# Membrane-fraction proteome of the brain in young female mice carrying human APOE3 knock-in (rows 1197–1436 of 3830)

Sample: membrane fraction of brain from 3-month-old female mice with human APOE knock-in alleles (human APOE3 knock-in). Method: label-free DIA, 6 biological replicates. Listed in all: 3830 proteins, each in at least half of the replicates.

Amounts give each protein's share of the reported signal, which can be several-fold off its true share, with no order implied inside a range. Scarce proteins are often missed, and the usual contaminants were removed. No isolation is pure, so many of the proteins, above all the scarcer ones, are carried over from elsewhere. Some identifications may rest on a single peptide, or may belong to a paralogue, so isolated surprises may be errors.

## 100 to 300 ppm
gene name,known location
Acadl,mitochondrion
Acadm,mitochondrion
Acly,cytoplasm and cytosol
Ahcyl2,cytoplasm and microsome
Arl8b,late endosome membrane and lysosome
Asah1,lysosome and secreted
Brsk1,cytoplasm and nucleus
Chp1,nucleus and cytoplasm
Ctnna1,cytoplasm and cytoskeleton
Cyb5r1,membrane
Dnaja1,membrane and cytoplasm
Dync1li2,cytoplasm and cytoskeleton
Elavl4,cytoplasm and perikaryon
Ermn,cytoplasm and cytoskeleton
Exoc3,cytoplasm and perinuclear region
Gabrb3,postsynaptic cell membrane and cell membrane
Glrx5,mitochondrion
Gnat2,cell projection and cilium
Hnrnpf,nucleus and nucleoplasm
Macf1,cytoplasm and cytoskeleton
Mpp3,apical cell membrane and cell membrane
Ndufaf2,mitochondrion
Pacs1,Golgi
Pdap1,
Plxna1,cell membrane
Psmb1,cytoplasm and nucleus
Rab39b,cell membrane and cytoplasmic vesicle membrane
Raly,nucleus
Rbfox1,nucleus and cytoplasm
Rpl10,cytoplasm
Rtcb,nucleus and cytoplasm
Safb,nucleus
Scamp3,membrane
Slc17a6,cytoplasmic vesicle and secretory vesicle
Slc25a46,mitochondrion
Snu13,nucleus and nucleolus
Timm22,mitochondrion
Tmed10,endoplasmic reticulum and Golgi
U2af2,nucleus
Vps4a,late endosome membrane and midbody
Wars1,cytoplasm

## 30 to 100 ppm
gene name,known location
Abcb1a,cell membrane and apical cell membrane
Abcb7,mitochondrion
Abcd3,peroxisome
Acin1,nucleus and nucleoplasm
Acot9,mitochondrion
Acp1,cytoplasm
Acsf2,mitochondrion
Acsl1,mitochondrion and peroxisome
Actr10,cytoplasm and cytoskeleton
Agap3,cytoplasm
Agpat3,endoplasmic reticulum and nucleus
Agrn,synapse and cell membrane
Aldh1b1,mitochondrion
Aldh3b1,cell membrane
Alg2,endoplasmic reticulum
Anp32a,nucleus and cytoplasm
Anpep,cell membrane
Anxa2,secreted and extracellular space
Ap3b2,cytoplasmic vesicle and clathrin-coated vesicle membrane
Arf5,Golgi and cytoplasm
Arfgap1,cytoplasm and Golgi
Arfgef3,cytoplasmic vesicle and secretory vesicle
Arhgap44,cell projection and dendritic spine
Arhgef2,cytoplasm and cytoskeleton
Arvcf,cell junction and adherens junction
Atat1,cytoplasm and membrane
Bag6,cytoplasm and cytosol
Bcl2l13,mitochondrion
Bcs1l,mitochondrion
Blmh,cytoplasm and cytoplasmic granule
Cacna1a,cell membrane
Cacng2,membrane and synapse
Capza1,cytoplasm and cytoskeleton
Cd82,cell membrane and cytoplasmic vesicle
Cd9,cell membrane and membrane
Cend1,membrane
Chmp3,cytoplasm and cytosol
Chmp4b,cytoplasm and cytosol
Chmp4c,cytoplasm and cytosol
Cntnap2,membrane and cell projection
Copb1,cytoplasm and Golgi
Cops4,cytoplasm and nucleus
Cpne4,
Crtac1,secreted and extracellular space
Cse1l,cytoplasm and nucleus
Csnk1d,cytoplasm and nucleus
Ctsr,lysosome
Cyp46a1,endoplasmic reticulum and microsome membrane
Ddx1,nucleus and cytoplasm
Ddx6,cytoplasm and p-body
Dido1,cytoplasm and nucleus
Dnaja2,membrane
Dnpep,cytoplasm
Dstn,
Eci1,mitochondrion
Eef1d,nucleus
Eif2s1,cytoplasm and stress granule
Eif4h,cytoplasm and perinuclear region
Eif5a,cytoplasm and nucleus
Elavl2,
Elavl3,
Eno3,cytoplasm
Ergic1,endoplasmic reticulum and Golgi
F3,membrane
Fam177a1,
Fam241b,membrane
Fgf12,nucleus
Fyn,cytoplasm and nucleus
Gad2,cytoplasm and cytosol
Gars1,cytoplasm and mitochondrion
Gas7,cytoplasm
Gcn1,cytoplasm
Gdpd1,cytoplasm and membrane
Glod4,mitochondrion
Gpc1,cell membrane and endosome
Gsk3a,
Gstm5,cytoplasm
Hagh,mitochondrion and cytoplasm
Hapln4,secreted and extracellular space
Hibch,mitochondrion
Hprt1,cytoplasm
Hspa1a,cytoplasm and nucleus
Kiaa0513,
Lamc1,secreted and extracellular space
Lancl1,cytoplasm and cell membrane
Map7d1,cytoplasm and cytoskeleton
Mapk3,cytoplasm and nucleus
Mark1,cell membrane and cytoplasm
Mark2,cell membrane and lateral cell membrane
Mff,mitochondrion and peroxisome
Mmut,mitochondrion and cytoplasm
Mogs,endoplasmic reticulum
Mpdu1,membrane
Mrps34,mitochondrion
Mthfd1l,mitochondrion
Myadm,membrane
Myo1b,
Nckipsd,nucleus
Ndrg4,cytoplasm and cytosol
Nfu1,mitochondrion and cytoplasm
Ngef,cytoplasm and membrane
Nid1,secreted and extracellular space
Nomo1,endoplasmic reticulum
Nrxn1,presynaptic cell membrane
Nrxn2,presynaptic cell membrane
Ociad2,endosome and mitochondrion
Ogt,cytoplasm and nucleus
Ola1,cytoplasm and nucleus
Osbpl8,endoplasmic reticulum and nucleus
Oxr1,mitochondrion and nucleus
Pbp2,cytoplasm
Pde1b,cytoplasm and cytosol
Pdk1,mitochondrion
Pfkl,cytoplasm
Pgm1,cytoplasm
Pip4k2b,endoplasmic reticulum and cell membrane
Pitpna,cytoplasm and nucleus
Pitpnm1,cytoplasm and Golgi
Pkp4,cell junction and desmosome
Ppa2,mitochondrion
Ppp1r12a,cytoplasm and cytoskeleton
Ppp1r21,early endosome
Ppp2r5c,nucleus and chromosome
Ppp2r5e,cytoplasm
Prep,cytoplasm
Prkar1a,cell membrane
Prkar2a,cytoplasm and cell membrane
Prkcsh,endoplasmic reticulum
Prpf19,nucleus and nucleoplasm
Prrt3,membrane
Psma1,cytoplasm and nucleus
Psma6,cytoplasm and nucleus
Ptbp2,nucleus
Ptges2,Golgi and nucleus
Ptk2b,cytoplasm and perinuclear region
Ptprd,membrane
Q8C3W1,cytoplasm
Rab11fip5,cytoplasm and recycling endosome membrane
Rab12,recycling endosome membrane and lysosome
Rab17,recycling endosome membrane and melanosome
Rab21,endoplasmic reticulum and Golgi
Rab31,early endosome and Golgi
Rab35,cell membrane and membrane
Rab3b,cell membrane and Golgi
Rab8a,cell membrane and Golgi
Rapgef4,cytoplasm and membrane
Rbm3,nucleus and cytoplasm
Rdh14,
Rdx,cell membrane and cytoplasm
Rheb,endomembrane system and lysosome
Rpl21,cytoplasm and cytosol
Rpl30,cytoplasm
Rpl8,cytoplasm
Rps11,cytoplasm and nucleus
Rps17,cytoplasm and nucleus
Rps26,cytoplasm and cytosol
Rrbp1,endoplasmic reticulum
RTRAF,nucleus and cytoplasm
Scai,membrane and nucleus
Scfd2,
Scg2,secreted
Scn1b,cell membrane and perikaryon
Scp2,cytoplasm and peroxisome
Sdhc,mitochondrion
Sf3b3,nucleus
Skt,cytoplasm and cytoskeleton
Slc20a2,cell membrane and apical cell membrane
Slc25a10,mitochondrion
Slc7a14,lysosome
Smarcd1,nucleus
Snd1,cytoplasm and nucleus
Snrpg,cytoplasm and cytosol
Snta1,cell membrane and sarcolemma
Snx12,membrane
Sorbs1,cell junction and adherens junction
Sort1,Golgi and endosome membrane
Srsf2,nucleus and nucleoplasm
Ssb,nucleus
Ssr1,endoplasmic reticulum
Strn,cytoplasm and membrane
Stxbp6,cytoplasm and membrane
Tfrc,cell membrane and melanosome
Timm29,mitochondrion
Tnc,secreted and extracellular space
Tomm6,mitochondrion
Tra2a,nucleus
Trappc3,Golgi and endoplasmic reticulum
Trappc9,Golgi and endoplasmic reticulum
Trim2,cytoplasm
Trim28,nucleus
Tspan2,membrane
Ttyh3,cell membrane
Ube2o,cytoplasm and nucleus
Uqcr11,mitochondrion
Vcl,cell membrane and cell junction
Vma21,endoplasmic reticulum and cytoplasmic vesicle
Vps26a,cytoplasm and endosome membrane
Wfs1,endoplasmic reticulum and cytoplasmic vesicle
Xkr4,cell membrane